Title: Mycolicibacterium smegmatis pyrE (Orotate phosphoribosyltransferase)

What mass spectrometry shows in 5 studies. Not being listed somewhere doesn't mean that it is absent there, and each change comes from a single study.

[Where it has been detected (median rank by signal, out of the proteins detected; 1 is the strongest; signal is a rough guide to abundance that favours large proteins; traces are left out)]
- cultured cells [no. 350 of 3200 (4 studies, 150 to 420)]

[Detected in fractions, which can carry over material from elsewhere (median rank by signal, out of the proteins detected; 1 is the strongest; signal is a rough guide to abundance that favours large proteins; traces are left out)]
- cultured cells, soluble fraction [no. 160 of 1600 (1 study)]
- cultured cells, ribosomes [no. 580 of 3100 (1 study)]